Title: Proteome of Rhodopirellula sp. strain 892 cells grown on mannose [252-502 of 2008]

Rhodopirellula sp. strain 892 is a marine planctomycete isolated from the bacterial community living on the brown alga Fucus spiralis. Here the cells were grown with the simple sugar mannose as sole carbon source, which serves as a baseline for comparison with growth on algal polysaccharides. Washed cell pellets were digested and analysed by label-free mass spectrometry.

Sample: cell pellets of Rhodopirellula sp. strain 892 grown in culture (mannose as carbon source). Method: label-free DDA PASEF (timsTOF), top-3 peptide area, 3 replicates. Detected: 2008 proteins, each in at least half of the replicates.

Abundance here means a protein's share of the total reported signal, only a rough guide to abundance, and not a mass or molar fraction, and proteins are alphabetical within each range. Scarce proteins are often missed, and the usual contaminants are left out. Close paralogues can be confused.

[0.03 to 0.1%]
- NNIAPDME_00023 – Fe(2+) transporter FeoB
- NNIAPDME_00033 – hypothetical protein
- NNIAPDME_00035 – hypothetical protein
- NNIAPDME_00036 – hypothetical protein
- NNIAPDME_00045 – hypothetical protein
- NNIAPDME_00049 – Acetolactate synthase isozyme 3 small subunit
- NNIAPDME_00060 – Ornithine carbamoyltransferase
- NNIAPDME_00069 – hypothetical protein
- NNIAPDME_00070 – hypothetical protein
- NNIAPDME_00091 – Cobalt-zinc-cadmium resistance protein CzcA
- NNIAPDME_00123 – 6-phosphogluconate dehydrogenase NADP(+)-dependent decarboxylating
- NNIAPDME_00223 – hypothetical protein
- NNIAPDME_00236 – Sec-independent protein translocase protein TatB
- NNIAPDME_00238 – Beta-barrel assembly-enhancing protease
- NNIAPDME_00244 – hypothetical protein
- NNIAPDME_00263 – 2-oxoglutarate oxidoreductase subunit KorA
- NNIAPDME_00296 – hypothetical protein
- NNIAPDME_00297 – hypothetical protein
- NNIAPDME_00302 – hypothetical protein
- NNIAPDME_00329 – Glucokinase
- NNIAPDME_00342 – hypothetical protein
- NNIAPDME_00492 – hypothetical protein
- NNIAPDME_00541 – ABC transporter periplasmic-binding protein YtfQ
- NNIAPDME_00630 – hypothetical protein
- NNIAPDME_00673 – Rhomboid protease GlpG
- NNIAPDME_00690 – DNA topoisomerase 1
- NNIAPDME_00708 – Sec-independent protein translocase protein TatC
- NNIAPDME_00716 – hypothetical protein
- NNIAPDME_00837 – hypothetical protein
- NNIAPDME_00873 – hypothetical protein
- NNIAPDME_00910 – hypothetical protein
- NNIAPDME_01004 – hypothetical protein
- NNIAPDME_01049 – hypothetical protein
- NNIAPDME_01050 – hypothetical protein
- NNIAPDME_01159 – Enolase
- NNIAPDME_01189 – hypothetical protein
- NNIAPDME_01196 – hypothetical protein
- NNIAPDME_01318 – Cobalt-zinc-cadmium resistance protein CzcA
- NNIAPDME_01319 – hypothetical protein
- NNIAPDME_01333 – hypothetical protein
- NNIAPDME_01356 – Isoleucine--tRNA ligase
- NNIAPDME_01374 – Phosphoserine aminotransferase
- NNIAPDME_01407 – hypothetical protein
- NNIAPDME_01408 – hypothetical protein
- NNIAPDME_01414 – hypothetical protein
- NNIAPDME_01455 – hypothetical protein
- NNIAPDME_01457 – hypothetical protein
- NNIAPDME_01549 – Ferredoxin-dependent glutamate synthase 1
- NNIAPDME_01568 – hypothetical protein
- NNIAPDME_01569 – hypothetical protein
- NNIAPDME_01655 – hypothetical protein
- NNIAPDME_01674 – hypothetical protein
- NNIAPDME_01686 – hypothetical protein
- NNIAPDME_01696 – hypothetical protein
- NNIAPDME_01704 – hypothetical protein
- NNIAPDME_01705 – hypothetical protein
- NNIAPDME_01714 – hypothetical protein
- NNIAPDME_01717 – hypothetical protein
- NNIAPDME_01727 – Alkyl hydroperoxide reductase C
- NNIAPDME_01737 – hypothetical protein
- NNIAPDME_01753 – hypothetical protein
- NNIAPDME_01763 – hypothetical protein
- NNIAPDME_01780 – Adenosylhomocysteinase
- NNIAPDME_01806 – Acyl carrier protein
- NNIAPDME_01824 – Elongation factor Tu-B
- NNIAPDME_01828 – 50S ribosomal protein L11
- NNIAPDME_01840 – Nucleoside permease NupG
- NNIAPDME_01843 – Sensor histidine kinase RegB
- NNIAPDME_01848 – Magnesium transporter MgtE
- NNIAPDME_01862 – DNA-directed RNA polymerase subunit beta
- NNIAPDME_01876 – hypothetical protein
- NNIAPDME_01878 – hypothetical protein
- NNIAPDME_01903 – hypothetical protein
- NNIAPDME_01914 – hypothetical protein
- NNIAPDME_01946 – Beta-barrel assembly-enhancing protease
- NNIAPDME_01947 – hypothetical protein
- NNIAPDME_01986 – hypothetical protein
- NNIAPDME_01987 – NADH dehydrogenase-like protein
- NNIAPDME_01995 – hypothetical protein
- NNIAPDME_02130 – hypothetical protein
- NNIAPDME_02156 – hypothetical protein
- NNIAPDME_02178 – Thiol-disulfide oxidoreductase ResA
- NNIAPDME_02185 – hypothetical protein
- NNIAPDME_02313 – putative oxidoreductase UxuB
- NNIAPDME_02314 – 2-dehydro-3-deoxygluconokinase
- NNIAPDME_02332 – Type II secretion system protein F
- NNIAPDME_02340 – K(+)/H(+) antiporter NhaP2
- NNIAPDME_02361 – Serine/threonine-protein kinase PknD
- NNIAPDME_02370 – hypothetical protein
- NNIAPDME_02397 – D-inositol-3-phosphate glycosyltransferase
- NNIAPDME_02402 – Iron-sulfur cluster carrier protein
- NNIAPDME_02403 – hypothetical protein
- NNIAPDME_02405 – hypothetical protein
- NNIAPDME_02483 – Lactate utilization protein B
- NNIAPDME_02531 – hypothetical protein
- NNIAPDME_02541 – Elongation factor G
- NNIAPDME_02544 – hypothetical protein
- NNIAPDME_02575 – Fluoroquinolones export ATP-binding protein
- NNIAPDME_02610 – DNA gyrase subunit B
- NNIAPDME_02676 – hypothetical protein
- NNIAPDME_02695 – NAD(P)H-quinone oxidoreductase subunit 2 chloroplastic
- NNIAPDME_02704 – hypothetical protein
- NNIAPDME_02722 – hypothetical protein
- NNIAPDME_02725 – hypothetical protein
- NNIAPDME_02769 – hypothetical protein
- NNIAPDME_02774 – Undecaprenyl-phosphate alpha-N-acetylglucosaminyl 1-phosphate transferase
- NNIAPDME_02829 – hypothetical protein
- NNIAPDME_02855 – Serine/threonine-protein kinase PknD
- NNIAPDME_02873 – hypothetical protein
- NNIAPDME_02889 – hypothetical protein
- NNIAPDME_02898 – hypothetical protein
- NNIAPDME_02920 – hypothetical protein
- NNIAPDME_02922 – hypothetical protein
- NNIAPDME_02977 – hypothetical protein
- NNIAPDME_03003 – Lysophospholipid transporter LplT
- NNIAPDME_03008 – Phosphatidylglycerol--prolipoprotein diacylglyceryl transferase
- NNIAPDME_03120 – DNA-directed RNA polymerase subunit alpha
- NNIAPDME_03125 – 3-oxoacyl-[acyl-carrier-protein] reductase FabG
- NNIAPDME_03128 – Transcriptional regulatory protein TdiR
- NNIAPDME_03143 – Isocitrate dehydrogenase
- NNIAPDME_03161 – hypothetical protein
- NNIAPDME_03180 – Cytochrome c nitrite reductase subunit NrfA
- NNIAPDME_03184 – C4-dicarboxylic acid transporter DauA
- NNIAPDME_03398 – Succinate--CoA ligase
- NNIAPDME_03405 – hypothetical protein
- NNIAPDME_03410 – hypothetical protein
- NNIAPDME_03461 – hypothetical protein
- NNIAPDME_03463 – ATP synthase subunit beta
- NNIAPDME_03464 – ATP synthase gamma chain
- NNIAPDME_03465 – ATP synthase subunit alpha
- NNIAPDME_03497 – Vitamin B12-dependent ribonucleotide reductase
- NNIAPDME_03507 – hypothetical protein
- NNIAPDME_03508 – DNA mismatch repair protein MutS
- NNIAPDME_03525 – hypothetical protein
- NNIAPDME_03527 – hypothetical protein
- NNIAPDME_03528 – hypothetical protein
- NNIAPDME_03535 – Type II secretion system protein E
- NNIAPDME_03656 – hypothetical protein
- NNIAPDME_03666 – hypothetical protein
- NNIAPDME_03685 – hypothetical protein
- NNIAPDME_03741 – Dihydrolipoyllysine-residue succinyltransferase component of 2-oxoglutarate dehydrogenase complex
- NNIAPDME_03750 – 60 kDa chaperonin
- NNIAPDME_03781 – Glycine--tRNA ligase
- NNIAPDME_03819 – hypothetical protein
- NNIAPDME_03843 – hypothetical protein
- NNIAPDME_03849 – hypothetical protein
- NNIAPDME_03853 – hypothetical protein
- NNIAPDME_03965 – Biodegradative arginine decarboxylase
- NNIAPDME_04039 – ATP-dependent Clp protease proteolytic subunit
- NNIAPDME_04055 – Serine/threonine-protein kinase PknD
- NNIAPDME_04065 – hypothetical protein
- NNIAPDME_04068 – hypothetical protein
- NNIAPDME_04093 – Transketolase
- NNIAPDME_04101 – Pyruvate dehydrogenase E1 component
- NNIAPDME_04102 – Dihydrolipoyllysine-residue acetyltransferase component of pyruvate dehydrogenase complex
- NNIAPDME_04128 – hypothetical protein
- NNIAPDME_04129 – hypothetical protein
- NNIAPDME_04296 – hypothetical protein
- NNIAPDME_04335 – hypothetical protein
- NNIAPDME_04391 – Glutathione synthetase
- NNIAPDME_04398 – hypothetical protein
- NNIAPDME_04401 – hypothetical protein
- NNIAPDME_04518 – hypothetical protein
- NNIAPDME_04615 – hypothetical protein
- NNIAPDME_04623 – Fumarate reductase flavoprotein subunit
- NNIAPDME_04645 – Cobalt-zinc-cadmium resistance protein CzcA
- NNIAPDME_04662 – Outer membrane protein assembly factor BamB
- NNIAPDME_04672 – Amidophosphoribosyltransferase
- NNIAPDME_04687 – Multidrug resistance protein MdtA
- NNIAPDME_04688 – Multidrug resistance protein MdtB
- NNIAPDME_04728 – hypothetical protein
- NNIAPDME_04729 – hypothetical protein
- NNIAPDME_04733 – hypothetical protein
- NNIAPDME_04743 – Adenylosuccinate lyase
- NNIAPDME_04746 – hypothetical protein
- NNIAPDME_04778 – hypothetical protein
- NNIAPDME_04781 – hypothetical protein
- NNIAPDME_04787 – hypothetical protein
- NNIAPDME_04823 – 8-amino-7-oxononanoate synthase
- NNIAPDME_04829 – hypothetical protein
- NNIAPDME_04842 – Phosphoenolpyruvate carboxylase
- NNIAPDME_04845 – hypothetical protein
- NNIAPDME_04889 – hypothetical protein
- NNIAPDME_04908 – hypothetical protein
- NNIAPDME_04917 – hypothetical protein
- NNIAPDME_04929 – Na(+)-translocating NADH-quinone reductase subunit E
- NNIAPDME_05080 – hypothetical protein
- NNIAPDME_05087 – hypothetical protein
- NNIAPDME_05088 – hypothetical protein
- NNIAPDME_05156 – hypothetical protein
- NNIAPDME_05193 – Nucleoside diphosphate kinase
- NNIAPDME_05240 – Type II secretion system protein F
- NNIAPDME_05272 – hypothetical protein
- NNIAPDME_05317 – Manganese-binding lipoprotein MntA
- NNIAPDME_05417 – Pyruvate carboxylase
- NNIAPDME_05502 – hypothetical protein
- NNIAPDME_05522 – hypothetical protein
- NNIAPDME_05543 – hypothetical protein
- NNIAPDME_05579 – Malate dehydrogenase
- NNIAPDME_05584 – hypothetical protein
- NNIAPDME_05593 – Porin P
- NNIAPDME_05616 – hypothetical protein
- NNIAPDME_05638 – L-fucose-proton symporter
- NNIAPDME_05680 – hypothetical protein
- NNIAPDME_05684 – hypothetical protein
- NNIAPDME_05687 – hypothetical protein
- NNIAPDME_05813 – Outer membrane protein assembly factor BamA
- NNIAPDME_05826 – hypothetical protein
- NNIAPDME_05832 – hypothetical protein
- NNIAPDME_05841 – hypothetical protein
- NNIAPDME_05849 – hypothetical protein
- NNIAPDME_05927 – Negative regulator of genetic competence ClpC/MecB
- NNIAPDME_05934 – Phenylacetaldehyde dehydrogenase
- NNIAPDME_05948 – hypothetical protein
- NNIAPDME_05971 – hypothetical protein
- NNIAPDME_05996 – hypothetical protein
- NNIAPDME_06020 – hypothetical protein
- NNIAPDME_06082 – hypothetical protein
- NNIAPDME_06084 – Tol-Pal system protein TolQ
- NNIAPDME_06121 – Multidrug resistance protein MdtB
- NNIAPDME_06138 – Modulator of FtsH protease HflK
- NNIAPDME_06160 – hypothetical protein
- NNIAPDME_06243 – hypothetical protein
- NNIAPDME_06244
- NNIAPDME_06262 – hypothetical protein
- NNIAPDME_06263 – hypothetical protein
- NNIAPDME_06299 – Serine hydroxymethyltransferase
- NNIAPDME_06314 – hypothetical protein
- NNIAPDME_06317 – hypothetical protein
- NNIAPDME_06328 – hypothetical protein
- NNIAPDME_06355 – hypothetical protein
- NNIAPDME_06372 – hypothetical protein
- NNIAPDME_06439 – Ulvan-active sulfatase
- NNIAPDME_06449 – hypothetical protein
- NNIAPDME_06450 – hypothetical protein
- NNIAPDME_06453 – hypothetical protein
- NNIAPDME_06519 – N-acetylgalactosamine-6-O-sulfatase
- NNIAPDME_06520 – Inner membrane protein YiaW
- NNIAPDME_06531 – hypothetical protein
- NNIAPDME_06548 – hypothetical protein
- NNIAPDME_06602 – Adaptive-response sensory-kinase SasA
- NNIAPDME_06745 – Ribonuclease Y
- NNIAPDME_06749 – hypothetical protein
- NNIAPDME_06763 – Putative K(+)-stimulated pyrophosphate-energized sodium pump
- NNIAPDME_06769 – hypothetical protein
- NNIAPDME_06779 – PPi-type phosphoenolpyruvate carboxykinase
- NNIAPDME_06869 – Cadmium-transporting ATPase
- NNIAPDME_06871 – hypothetical protein
- NNIAPDME_06872 – DEAD-box ATP-dependent RNA helicase CshA

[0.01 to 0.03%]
- NNIAPDME_01578 – hypothetical protein
- NNIAPDME_02485 – hypothetical protein